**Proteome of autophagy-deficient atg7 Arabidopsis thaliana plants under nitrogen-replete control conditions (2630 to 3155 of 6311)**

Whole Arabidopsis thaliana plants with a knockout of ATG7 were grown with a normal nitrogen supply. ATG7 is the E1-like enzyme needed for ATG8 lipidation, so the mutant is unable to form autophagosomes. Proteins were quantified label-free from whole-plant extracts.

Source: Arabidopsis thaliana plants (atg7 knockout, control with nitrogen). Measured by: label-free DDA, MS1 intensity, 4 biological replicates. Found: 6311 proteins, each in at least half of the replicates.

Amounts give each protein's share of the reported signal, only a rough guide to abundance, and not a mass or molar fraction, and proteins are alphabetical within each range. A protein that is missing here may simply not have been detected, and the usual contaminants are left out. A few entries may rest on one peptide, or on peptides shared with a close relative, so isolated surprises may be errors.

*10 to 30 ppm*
4CLL8 (4-coumarate--CoA ligase-like 8); AAE17 (Probable acyl-activating enzyme 17, peroxisomal); AAP19-1 (AP-1 complex subunit sigma-1); ABCB28 (ABC transporter B family member 28); ABCC14 (ABC transporter C family member 14); ABCI20 (ABC transporter I family member 20); ACH2 (Acyl-CoA hydrolase 2); ACT (Agmatine coumaroyltransferase); ACX2 (Acyl-coenzyme A oxidase 2, peroxisomal); ADF4 (Actin-depolymerizing factor 4); ADNT1 (Mitochondrial adenine nucleotide transporter ADNT1); AGAL3 (Alpha-galactosidase 3); AIG2A (Protein AIG2 A); AIG2C (Protein AIG2 C); AKR4C11 (Aldo-keto reductase family 4 member C11); ALAAT2 (Alanine aminotransferase 2, mitochondrial); ALY2 (THO complex subunit 4B); AMPD (AMP deaminase); ANN3 (Annexin D3); AP17 (AP-2 complex subunit sigma); APA2 (Aspartic proteinase A2).
APF2 (Aspartyl protease family protein 2); APG3 (Peptide chain release factor APG3, chloroplastic); APUM5 (Pumilio homolog 5); ARGAH1 (Arginase 1, mitochondrial); ASPG1 (Protein ASPARTIC PROTEASE IN GUARD CELL 1); At1g03900 (Uncharacterized protein At1g03900); At1g04190 (tetratricopeptide repeat 3); At1g05320 (Uncharacterized protein At1g05320); At1g07990 (Uncharacterized protein At1g07990); At1g09490 (NAD-dependent epimerase/dehydratase domain-containing protein); At1g09870 (Multiple inositol polyphosphate phosphatase 1); At1g14650 (Probable splicing factor 3A subunit 1); At1g14710 ((thale cress) hypothetical protein); At1g15730 (At1g15730/F7H2_7); At1g15860 (Defective in cullin neddylation protein); At1g16210 (Coiled-coil domain-containing protein); At1g18980 (Germin-like protein subfamily T member 2); AT1G19740.1 (Lon domain-containing protein 1); At1g20050 (Probable 3-beta-hydroxysteroid-Delta(8),Delta(7)-isomerase); At1g21065 (Uncharacterized protein At1g21065); At1g21630 (Arabidopsis thaliana EH domain containing protein 2).
At1g21770 (Acyl-CoA N-acyltransferases (NAT) superfamily protein); At1g22660 (Polynucleotide adenylyltransferase family protein); At1g23180 (ARM repeat superfamily protein); At1g23440 ((thale cress) hypothetical protein); At1g23750 (F5O8.30 protein); At1g29040 (50S ribosomal protein L34); At1g29370 (GBF-interacting protein 1 N-terminal domain-containing protein); At1g30730 (Berberine bridge enzyme-like 11); At1g30760 (Monolignol oxidoreductase AtBBE-like 13); At1g31160 (HISTIDINE TRIAD NUCLEOTIDE-BINDING 2); At1g33490 (E3 ubiquitin-protein ligase); At1g33810 (Uncharacterized protein); At1g33811 (GDSL esterase/lipase At1g33811); At1g36730 (Probable eukaryotic translation initiation factor 5-1); At1g44820 (At1g44820); At1g45015 (MD-2-related lipid recognition domain-containing protein); At1g47640 (BOS complex subunit TMEM147); At1g50570 (At1g50570); At1g51730 (Ubiquitin-conjugating enzyme family protein); At1g54740 (FANTASTIC four-like protein (DUF3049)); At1g54780 (UPF0603 protein At1g54780, chloroplastic).
At1g60080 (Ribosomal RNA-processing protein 43); At1g63290 (Ribulose-phosphate 3-epimerase); At1g63350 (Putative disease resistance protein At1g63350); At1g63610 (unknown protein); At1g67360 (REF/SRPP-like protein At1g67360); At1g70820 (phosphoglucomutase (alpha-D-glucose-1,6-bisphosphate-dependent)); At1g72880 (AT1G72880 protein); At1g73180 (Eukaryotic translation initiation factor 2A); At1g76470 (NAD(P)-binding Rossmann-fold superfamily protein); At1g77122 (At1g77122); At2g01220 (Uncharacterized protein At2g01220); At2g01410 (NHL domain-containing protein); At2g01600 (Putative clathrin assembly protein At2g01600); AT2G03140.12; At2g04690 (Pyridoxamine 5'-phosphate oxidase family protein); At2g07360 (TPLATE-associated SH3 domain containing protein); At2g18360 (Alpha/beta-Hydrolases superfamily protein); At2g18990 (Thioredoxin domain-containing protein 9 homolog); At2g19790 (AP-4 complex subunit sigma); At2g20490 (H/ACA ribonucleoprotein complex subunit 3-like protein); At2g20930 (AT2G20930 protein).
At2g21440 (Expressed protein); At2g23120 (Expressed protein); At2g24280 (Alpha/beta-Hydrolases superfamily protein); At2g24420 (AT2G24420 protein); At2g26620 (Pectin lyase-like superfamily protein); At2g31490 (At2g31490); AT2G32090.1 (Glyoxalase I-Like); At2g33600 (CCR(Cinnamoyl coA:NADP oxidoreductase)-like 2); At2g33840 (Tyrosine--tRNA ligase 1, cytoplasmic); At2g34585 (Outer envelope membrane protein 7); At2g35450 (Uncharacterized protein At2g35450); At2g36145 (Expressed protein); At2g37020 (Translin family protein); At2g39795 (Uncharacterized protein At2g39795, mitochondrial); At2g42710 (Uncharacterized protein At2g42710); At2g43590 (Endochitinase At2g43590); At2g44760 (Dihydroorotate dehydrogenase (DUF3598)); At2g45330 (embryo defective 1067, 2' tRNA phosphotransferase); AT2G47960.1; At3g01590 (glucose-6-phosphate 1-epimerase); At3g02320 (tRNA (guanine(26)-N(2))-dimethyltransferase 2).
At3g02740 (Peptidase A1 domain-containing protein); At3g03270 (Hypoxia Responsive Universal Stress Protein 1); At3g04780 (PITH domain-containing protein At3g04780); AT3G05000.1; At3g05600 (Epoxide hydrolase 1); At3g07090 (AT3G07090 protein); At3g07680 (Transmembrane emp24 domain-containing protein p24beta2); At3g10405 (At3g10405); At3g11780 (MD-2-related lipid recognition domain-containing protein / ML domain-containing protein); At3g12080 (embryo defective 2738); At3g13800 (At3g13800); AT3G14610.1 (cytochrome P450, family 72, subfamily A, polypeptide 7); At3g14920 (Peptide N-acetyl-beta-D-glucosaminyl asparaginase amidase A N-terminal domain-containing protein); At3g15180 (ARM repeat superfamily protein); At3g16670 (AT3g16670/MGL6_12); At3g18390 (embryo defective 1865); At3g18430 (Calcineurin b subunit (Protein phosphatase 2b regulatory subunit)-like protein); At3g18580 (Mitochondrial single-stranded binding protein 2); At3g18940 (Uncharacterized protein At3g18940); At3g19000 (2-oxoglutarate (2OG) and Fe(II)-dependent oxygenase superfamily protein); At3g19950 (E3 ubiquitin-protein ligase RING1-like).
At3g21140 (Pyridoxamine 5'-phosphate oxidase family protein); At3g21360 (Clavaminate synthase-like protein At3g21360); At3g22845 (Transmembrane emp24 domain-containing protein p24beta3); At3g22980 (Elongation factor-like 1); At3g23620 (Ribosome production factor 2 homolog); AT3G23640.3 (heteroglycan glucosidase 1); AT3G23700.1 (S1 RNA-binding ribosomal protein 1); At3g25545 (AT3g25550/MWL2_17); At3g26770 (Alcohol dehydrogenase-like protein); At3g44620 (acid phosphatase); At3g46100 (Histidine--tRNA ligase, chloroplastic/mitochondrial); At3g46280 (Uncharacterized protein At3g46280); At3g47040 (Glycosyl hydrolase family protein); At3g47070 (Uncharacterized protein At3g47070); At3g47560 (Alpha/beta-Hydrolases superfamily protein); At3g48470 (EMBRYO DEFECTIVE 2423); AT3G49800.1; At3g51130 (PHAF1 protein At3g51130); At3g51140 (DnaJ (DUF3353)); At3g51890 (Clathrin light chain 3); AT3G52230.1.
At3g58180 (Deoxyhypusine hydroxylase); At3g58660 ((thale cress) hypothetical protein); At3g60340 (Palmitoyl-protein thioesterase 1); At3g60440 (Phosphoglycerate mutase family protein); At3g61260 (Uncharacterized protein At3g61260); At3g62110 (Polygalacturonase Clade F 10); At3g62810 ((thale cress) hypothetical protein); At3g63000 (NPL4-like protein 1); At4g00090 (AT4g00090/F6N15_8); At4g01037 (Protein WHAT'S THIS FACTOR 1 homolog, chloroplastic); At4g01400 (Pentatricopeptide repeat-containing protein At4g01400, mitochondrial); At4g01700 (Glycoside hydrolase family 19 catalytic domain-containing protein); At4g01897 (At4g01897); At4g03200 (Uncharacterized protein At4g03200); At4g10050 (protein phosphatase methylesterase); At4g11175 (Translation initiation factor IF-1, chloroplastic); At4g12130 (Putative transferase At4g12130, mitochondrial); At4g12590 (ER membrane protein complex subunit 3); At4g15545 (Uncharacterized protein At4g15545); At4g15610 (CASP-like protein 1D1); At4g16800 (Probable enoyl-CoA hydratase 2, mitochondrial).
At4g17260 (L-lactate dehydrogenase); At4g17270 (Putative MO25-like protein At4g17270); At4g20830 (Berberine bridge enzyme-like 19); At4g24130 ((thale cress) hypothetical protein); At4g24330 (At4g24330); At4g26870 (Aspartate--tRNA ligase 1, cytoplasmic); At4g30220 (Probable small nuclear ribonucleoprotein F); AT4G30480.2 (tetratricopeptide repeat 1); At4g30620 (Nucleoid-associated protein At4g30620, chloroplastic); AT4G30720.1 (PIGMENT DEFECTIVE 327); At4g32050 (Neurochondrin family protein); At4g32930 (Uncharacterized protein); At4g36390 (CDK5RAP1-like protein); At4g37210 (NUCLEAR AUTOANTIGENIC SPERM PROTEIN); At4g38370 (Phosphoglycerate mutase family protein); At4g38790 (ER lumen protein retaining receptor family protein); At4g39820 (Uncharacterized protein At4g39820); At5g01210 (AT5g01210/F7J8_190); At5g01750 (Protein LURP-one-related 15); At5g02050 (At5g02050); At5g02280 (Trafficking protein particle complex subunit).
At5g02740 (Uncharacterized protein At5g02740); At5g03345 (Membrane magnesium transporter); At5g04830 ((thale cress) hypothetical protein); AT5G05480.1; At5g06120 (ARM repeat superfamily protein); At5g06660 (Calcium load-activated calcium channel); At5g08100 (Isoaspartyl peptidase/L-asparaginase 1); At5g08180 (H/ACA ribonucleoprotein complex subunit 2-like protein); At5g08650 (Translation factor GUF1 homolog, chloroplastic); At5g11420 (BIIDXI-like protein At5g11420); At5g11580 (Regulator of chromosome condensation (RCC1) family protein); At5g11680 (Classical AGP protein); AT5G11720.1 (alpha-glucosidase); At5g12410 (THUMP domain-containing protein); At5g12940 (Leucine-rich repeat-containing N-terminal plant-type domain-containing protein); At5g12950 (Proline-tRNA ligase (DUF1680)); At5g13360 (Auxin-responsive GH3 family protein); At5g14680 (Adenine nucleotide alpha hydrolases-like superfamily protein); At5g14790 (TOG domain-containing protein); At5g18230 (Uncharacterized protein At5g18230); At5g19150 (ATP-dependent (S)-NAD(P)H-hydrate dehydratase).
At5g19230 (Uncharacterized GPI-anchored protein At5g19230); At5g19485 (Translation initiation factor eIF2B subunit gamma); At5g19680 (Protein phosphatase 1 regulatory inhibitor subunit PPP1R7 homolog); At5g22480 (Zinc finger ZPR1-type domain-containing protein); At5g23250 (Succinate--CoA ligase [ADP-forming] subunit alpha-2, mitochondrial); At5g25070 (Neurofilament light protein); At5g39590 (oxidation resistance 5); AT5G42090.1; AT5G44020.1; At5g44380 (Berberine bridge enzyme-like 24); At5g46420 (Uncharacterized protein At5g46420); At5g46850 (Phosphatidylinositol-glycan biosynthesis class X-like protein); At5g48680 (At5g48680); At5g52190 (At5g52190); At5g52970 (Thylakoid lumenal 15.0 kDa protein 2, chloroplastic); At5g53330 ((thale cress) hypothetical protein); At5g55610 (Isopentenyl-diphosphate delta-isomerase); At5g57460 (TPLATE complex muniscin-like); At5g58030 (Trafficking protein particle complex subunit); At5g58110 (AT5g58110/k21l19_90); AT5G62720.1.
At5g62930 (GDSL esterase/lipase At5g62930); AT5G64420.1; AT5G66860.1; ATG3 (Autophagy-related protein 3); ATR1 (NADPH--cytochrome P450 reductase 1); ATR2 (NADPH--cytochrome P450 reductase 2); ATXR2 (Histone-lysine N-methyltransferase ATXR2); B'ETA (Serine/threonine protein phosphatase 2A 59 kDa regulatory subunit B' eta isoform); BAM5 (Beta-amylase 5); BGAL4 (Beta-galactosidase 4); BIA1 (BAHD acyltransferase BIA1); BIG2 (Brefeldin A-inhibited guanine nucleotide-exchange protein 2); BSK7 (Serine/threonine-protein kinase BSK7); CAR10 (Protein C2-DOMAIN ABA-RELATED 10); CAR7 (Protein C2-DOMAIN ABA-RELATED 7); CARK1 (Receptor-like cytoplasmic kinase 1); CESA10 (Probable cellulose synthase A catalytic subunit 10 [UDP-forming]); CFIS2 (Pre-mRNA cleavage factor Im 25 kDa subunit 2); CGR2 (Probable pectin methylesterase CGR2); CHX17 (Cation/H(+) antiporter 17); CHX6b (Cation/H(+) antiporter 6B).
CIA1 (Protein CIA1); CINV2 (Alkaline/neutral invertase CINV2); CK1 (Probable choline kinase 1); CKA4 (Casein kinase II subunit alpha-4, chloroplastic); CLASP (CLIP-associated protein); CLH1 (Chlorophyllase-1); CLPF (Clp protease adapter protein ClpF, chloroplastic); CLSY1 (SNF2 domain-containing protein CLASSY 1); CM1 (Chorismate mutase 1, chloroplastic); CML50 (Probable calcium-binding protein CML50); COG2 (Conserved oligomeric Golgi complex subunit 2); COI1 (Coronatine-insensitive protein 1); CP12-1 (Calvin cycle protein CP12-1, chloroplastic); CP12-2 (Calvin cycle protein CP12-2, chloroplastic); CPP1 (Protein CHAPERONE-LIKE PROTEIN OF POR1, chloroplastic); CRY1 (Cryptochrome-1); CS26 (S-sulfo-L-cysteine synthase (O-acetyl-L-serine-dependent), chloroplastic); CSD2 (Superoxide dismutase [Cu-Zn] 2, chloroplastic); CSN8 (COP9 signalosome complex subunit 8); CSP1 (Cold shock protein 1); CSP3 (Cold shock domain-containing protein 3).
CUL3A (Cullin-3A); CURT1B (Protein CURVATURE THYLAKOID 1B, chloroplastic); CUTA (Protein CutA, chloroplastic); CWINV6 (Beta-fructofuranosidase, insoluble isoenzyme CWINV6); CXE2 (Probable carboxylesterase 2); CXE7 (Probable carboxylesterase 7); CYP18-2 (Peptidyl-prolyl cis-trans isomerase CYP18-2); CYP21-4 (Peptidyl-prolyl cis-trans isomerase CYP21-4); CYP51G1 (Sterol 14-demethylase); CYP705A5 (Cytochrome P450 705A5); CYP71B26 (Cytochrome P450 71B26); CYP71B5 (Cytochrome P450 71B5); CYP71B6 (Cytochrome P450 71B6); CYP71B7 (Cytochrome P450 71B7); CYP84A1 (Cytochrome P450 84A1); DAPB2 (4-hydroxy-tetrahydrodipicolinate reductase 2, chloroplastic); DCI1 (Delta(3,5)-Delta(2,4)-dienoyl-CoA isomerase, peroxisomal); DDB1B (DNA damage-binding protein 1b); DHNAT1 (1,4-dihydroxy-2-naphthoyl-CoA thioesterase 1); DHS (Deoxyhypusine synthase); DRP1E (Phragmoplastin DRP1E).
ECH (Golgi apparatus membrane protein-like protein ECHIDNA); ECI3 (Enoyl-CoA delta isomerase 3); EDS1 (Protein EDS1); ELP2 (Elongator complex protein 2); EMB1187 (Probable ethanolamine kinase); EML (Embryogenesis-like protein); ENODL13 (Early nodulin-like protein 13); EPSIN2 (Clathrin interactor EPSIN 2); ERDJ2A (DnaJ protein ERDJ2A); ETFB (Electron transfer flavoprotein subunit beta, mitochondrial); EXA1 (Protein ESSENTIAL FOR POTEXVIRUS ACCUMULATION 1); EXPA1 (Expansin-A1); FAMT (Farnesoic acid carboxyl-O-methyltransferase); FDH (3-ketoacyl-CoA synthase 10); FKGP (Bifunctional fucokinase/GDP-fucose pyrophosphorylase); FLN1 (Fructokinase-like 1, chloroplastic); FLN2 (Fructokinase-like 2, chloroplastic); FLS5 (Probable flavonol synthase 5); FMOGS-OX5 (Flavin-containing monooxygenase FMO GS-OX5); FTIP4 (FT-interacting protein 4); FTSH2 (ATP-dependent zinc metalloprotease FTSH 2, chloroplastic).
FYPP1 (Phytochrome-associated serine/threonine-protein phosphatase 1); GASA14 (Gibberellin-regulated protein 14); GAT1 (Thioredoxin M3, chloroplastic); GATC (Glutamyl-tRNA(Gln) amidotransferase subunit C, chloroplastic/mitochondrial); GB1 (Guanine nucleotide-binding protein subunit beta); GGCT2;3 (Gamma-glutamylcyclotransferase 2-3); GGT3 (Glutathione hydrolase 3); GLO3 (Peroxisomal (S)-2-hydroxyacid oxidase GLO3); GLO5 (Glycolate oxidase 3); GLX2-4 (Probable hydroxyacylglutathione hydrolase 2, chloroplastic); GMD1 (GDP-mannose 4,6 dehydratase 1); GNL1 (ARF guanine-nucleotide exchange factor GNL1); GOS12 (Golgi SNAP receptor complex member 1-2); GRIP (Protein GRIP); GSNAP (Gamma-soluble NSF attachment protein); GSTF12 (Glutathione S-transferase F12); GSTL2 (Glutathione S-transferase L2, chloroplastic); GSTU24 (Glutathione S-transferase U24); GULLO2 (L-gulonolactone oxidase 2); GUN4 (Tetrapyrrole-binding protein, chloroplastic); GYRA (DNA gyrase subunit A, chloroplastic/mitochondrial).
GYRBM (DNA gyrase subunit B, mitochondrial); HIPP09 (Heavy metal-associated isoprenylated plant protein 9); HISN3 (1-(5-phosphoribosyl)-5-[(5-phosphoribosylamino)methylideneamino] imidazole-4-carboxamide isomerase HISN3, chloroplastic); HISN7 (Bifunctional phosphatase IMPL2, chloroplastic); HMGB3 (High mobility group B protein 3); HMGB4 (High mobility group B protein 4); HOZ (Non-canonical heme oxygenase HOZ, chloroplastic); HPCA1 (Leucine-rich repeat receptor protein kinase HPCA1); ICDH (Peroxisomal isocitrate dehydrogenase [NADP]); IJ (Protein Iojap, chloroplastic); IMPA6 (Importin subunit alpha-6); ISE2 (DExH-box ATP-dependent RNA helicase DExH15 chloroplastic); ISPD (2-C-methyl-D-erythritol 4-phosphate cytidylyltransferase, chloroplastic); ITPK4 (Inositol 1,3,4-trisphosphate 5/6-kinase 4); JAL20 (Jacalin-related lectin 20); JAL4 (Jacalin-related lectin 4); KIN14L (Kinesin-like protein KIN-14L); KTI1 (Kunitz trypsin inhibitor 1); LPAT2 (1-acyl-sn-glycerol-3-phosphate acyltransferase 2); LRK10L-1.4 (LEAF RUST 10 DISEASE-RESISTANCE LOCUS RECEPTOR-LIKE PROTEIN KINASE-like 1.4); LSF1 (Phosphoglucan phosphatase LSF1, chloroplastic).
LSM7 (Sm-like protein LSM7); LTPG6 (Non-specific lipid transfer protein GPI-anchored 6); MEFG2 (Elongation factor G-2, mitochondrial); MENB (1,4-dihydroxy-2-naphthoyl-CoA synthase, peroxisomal); MIC10 (MICOS complex subunit MIC10); MO2 (Monooxygenase 2); MOCS2 (Molybdopterin synthase catalytic subunit); MORF2 (Multiple organellar RNA editing factor 2, chloroplastic); MOS4 (Pre-mRNA-splicing factor SPF27 homolog); MS3 (5-methyltetrahydropteroyltriglutamate--homocysteine methyltransferase 3, chloroplastic); MSBP2 (Membrane steroid-binding protein 2); MSR1 (Protein MANNAN SYNTHESIS-RELATED 1); MSRB3 (Peptide methionine sulfoxide reductase B3); NCBP (Eukaryotic translation initiation factor NCBP); ND1 (NADH-ubiquinone oxidoreductase chain 1); ND5 (NADH-ubiquinone oxidoreductase chain 5); NEET (CDGSH iron-sulfur domain-containing protein NEET); NFD5 (Small ribosomal subunit protein mS77 (rPPR2)); NFYC9 (Nuclear transcription factor Y subunit C-9); NIFU5 (NifU-like protein 5, mitochondrial); NOP2A (25S rRNA (cytosine-C(5))-methyltransferase NOP2A).
NPF8.3 (Protein NRT1/ PTR FAMILY 8.3); NRPB2 (DNA-directed RNA polymerase II subunit 2); NRPB3 (DNA-directed RNA polymerases II, IV and V subunit 3); NRPB8B (DNA-directed RNA polymerases II, IV and V subunit 8B); NUDT16 (Nudix hydrolase 16, mitochondrial); OBAP1A (Oil body-associated protein 1A); OSM34 (Osmotin-like protein OSM34); OST3B (Probable dolichyl-diphosphooligosaccharide--protein glycosyltransferase subunit 3B); P4H5 (Prolyl 4-hydroxylase 5); PAC (Protein PALE CRESS, chloroplastic); PAGR (Protein PECTIC ARABINOGALACTAN SYNTHESIS-RELATED); PAP1 (Probable plastid-lipid-associated protein 1, chloroplastic); PAP12 (Fe(3+)-Zn(2+) purple acid phosphatase 12); PAS2 (Very-long-chain (3R)-3-hydroxyacyl-CoA dehydratase PASTICCINO 2); PBE2 (Proteasome subunit beta type-5-B); PCMP-H28 (Pentatricopeptide repeat-containing protein At4g21065); PDF1A (Peptide deformylase 1A, chloroplastic/mitochondrial); PDH-E1 BETA (Pyruvate dehydrogenase E1 component subunit beta-2, chloroplastic); PDIL2-2 (Protein disulfide-isomerase like 2-2); PER17 (Peroxidase 17); PER33 (Peroxidase 33).
PEX11D (Peroxisomal membrane protein 11D); PEX7 (Peroxisome biogenesis protein 7); PFD1 (Prefoldin subunit 1); PFD2 (Prefoldin subunit 2); PFD3 (Prefoldin subunit 3); PFD4 (Prefoldin subunit 4); PFK1 (ATP-dependent 6-phosphofructokinase 1); PGDH2 (D-3-phosphoglycerate dehydrogenase 2, chloroplastic); PGL4 (Probable 6-phosphogluconolactonase 4); PGM (Phosphoglycerate mutase-like protein); PHB1 (Prohibitin-1, mitochondrial); PIP1-1 (Aquaporin PIP1-1); PIP1.4 (Probable aquaporin PIP1-4); PLC7 (Phosphoinositide phospholipase C 7); PLDGAMMA1 (Phospholipase D gamma 1); PMAT1 (Phenolic glucoside malonyltransferase 1); PMD2 (Peroxisomal and mitochondrial division factor 2); PNG1 (Peptide-N(4)-(N-acetyl-beta-glucosaminyl)asparagine amidase); PPL1 (PsbP-like protein 1, chloroplastic); PPOX2 (Protoporphyrinogen oxidase 2, chloroplastic/mitochondrial); PPT1 (Phosphoenolpyruvate/phosphate translocator 1, chloroplastic).
PRA1B2 (PRA1 family protein B2); PRORP1 (Proteinaceous RNase P 1, chloroplastic/mitochondrial); PRORP3 (Proteinaceous RNase P 3); PRP19A (Pre-mRNA-processing factor 19 homolog 1); PSAE1 (Photosystem I reaction center subunit IV A, chloroplastic); PSRP6 (Large ribosomal subunit protein cL38); PTAC12 (Protein PLASTID TRANSCRIPTIONALLY ACTIVE 12, chloroplastic); PTAC16 (Protein PLASTID TRANSCRIPTIONALLY ACTIVE 16, chloroplastic); PTAC6 (PLASTID TRANSCRIPTIONALLY ACTIVE protein 6, chloroplastic); PUMPKIN (Uridylate kinase PUMPKIN, chloroplastic); PUMY (Pseudouridine-5'-phosphate glycosidase); PUX2 (Plant UBX domain-containing protein 2); PUX5 (Plant UBX domain-containing protein 5); PVA12 (Vesicle-associated protein 1-2); PVA42 (Vesicle-associated protein 4-2); PYRR (Riboflavin biosynthesis protein PYRR, chloroplastic); QCR6-1 (Cytochrome b-c1 complex subunit 6-1, mitochondrial); QQT2 (GPN-loop GTPase QQT2); RABA2A (Ras-related protein RABA2a); RABA4A (Ras-related protein RABA4a); RABA5D (Ras-related protein RABA5d).
RABD2A (Ras-related protein RABD2a); RBG5 (Glycine-rich RNA-binding protein 5, mitochondrial); RBP47A (Polyadenylate-binding protein RBP47A); RBP47B (Polyadenylate-binding protein RBP47B); RCE1 (NEDD8-conjugating enzyme Ubc12); RD21C (Probable cysteine protease RD21C); RFS2 (Probable galactinol--sucrose galactosyltransferase 2); RH14 (DEAD-box ATP-dependent RNA helicase 14); RH26 (DEAD-box ATP-dependent RNA helicase 26); RH6 (DEAD-box ATP-dependent RNA helicase 6); RHM3 (Trifunctional UDP-glucose 4,6-dehydratase/UDP-4-keto-6-deoxy-D-glucose 3,5-epimerase/UDP-4-keto-L-rhamnose-reductase RHM3); RIBA2 (Monofunctional riboflavin biosynthesis protein RIBA 2, chloroplastic); RIN1 (RuvB-like protein 1); RNC1 (Ribonuclease III domain-containing protein RNC1, chloroplastic); RPL35 (Large ribosomal subunit protein bL35c); RPS9C (Small ribosomal subunit protein uS4y); RS41 (Serine/arginine-rich splicing factor RS41); SCPL20 (Serine carboxypeptidase-like 20); SCPL48 (Serine carboxypeptidase-like 48); SCPL50 (Serine carboxypeptidase-like 50); SDH7B (Succinate dehydrogenase subunit 7B, mitochondrial).
SDR3a (Short-chain dehydrogenase reductase 3a); SEC15B (Exocyst complex component SEC15B); SEC23A (Protein transport protein SEC23 A); SEC23D (Protein transport protein SEC23 D); SEC8 (Exocyst complex component SEC8); SGPP (Haloacid dehalogenase-like hydrolase domain-containing protein Sgpp); SKP1B (SKP1-like protein 1B); SPS3 (Solanesyl diphosphate synthase 3, chloroplastic/mitochondrial); SPT16 (FACT complex subunit SPT16); SRP9 (Signal recognition particle 9 kDa protein); SS3 (Starch synthase 3, chloroplastic/amyloplastic); SSL8 (Protein STRICTOSIDINE SYNTHASE-LIKE 8); SYP71 (Syntaxin-71); TDX (TPR repeat-containing thioredoxin TDX); TEB (Protein TEEBE); TET8 (Tetraspanin-8); TFCB (Tubulin-folding cofactor B); TGG5 (Myrosinase 5); TIC214 (Protein TIC 214); TIC55 (Protein TIC 55, chloroplastic); TIF4A-3 (Eukaryotic initiation factor 4A-3).
TIM13 (Mitochondrial import inner membrane translocase subunit TIM13); TIM22-2 (Chloroplastic import inner membrane translocase subunit TIM22-2); TIM8 (Mitochondrial import inner membrane translocase subunit TIM8); TIP41L (TIP41-like protein); TMN1 (Transmembrane 9 superfamily member 1); TOC34 (Translocase of chloroplast 34, chloroplastic); TOL2 (TOM1-like protein 2); TOM9-2 (Mitochondrial import receptor subunit TOM9-2); TOPP6 (Serine/threonine-protein phosphatase PP1 isozyme 6); TOR (Serine/threonine-protein kinase TOR); TPK1 (Thiamine pyrophosphokinase 1); TPLATE (Protein TPLATE); TPS22 (Terpenoid synthase 22); TPS5 (Alpha,alpha-trehalose-phosphate synthase [UDP-forming] 5); TRS120 (Trafficking protein particle complex II-specific subunit 120 homolog); TRZ2 (tRNase Z TRZ2, chloroplastic); TTL (Uric acid degradation bifunctional protein TTL); TUBA1 (Tubulin alpha-1 chain); TUBB8 (Tubulin beta-8 chain); U2B'' (U2 small nuclear ribonucleoprotein B''); UBC1 (Ubiquitin-conjugating enzyme E2 1).
UBC7 (Ubiquitin-conjugating enzyme E2 7); UGE4 (UDP-glucose 4-epimerase 4); UGT73B2 (UDP-glucosyl transferase 73B2); UGT73B5 (UDP-glycosyltransferase 73B5); UGT75B1 (UDP-glycosyltransferase 75B1); UKL1 (Uridine/cytidine kinase UKL1, chloroplastic); UMK1 (Probable UMP-CMP kinase 1); UPL1 (E3 ubiquitin-protein ligase UPL1); UPL3 (E3 ubiquitin-protein ligase UPL3); UREG (Urease accessory protein G); VDE1 (Violaxanthin de-epoxidase, chloroplastic); VIP3 (WD repeat-containing protein VIP3); VPS51 (Vacuolar protein sorting-associated protein 51 homolog); VPS53 (Vacuolar protein sorting-associated protein 53 A); VPS9A (Vacuolar protein sorting-associated protein 9A); VSR1 (Vacuolar-sorting receptor 1); VSR7 (Vacuolar-sorting receptor 7); VTI11 (Vesicle transport v-SNARE 11); WHY1 (Single-stranded DNA-binding protein WHY1, chloroplastic); XI-J (Myosin-16); XPO1B (Protein EXPORTIN 1B).
YIP4B (Protein YIP4b).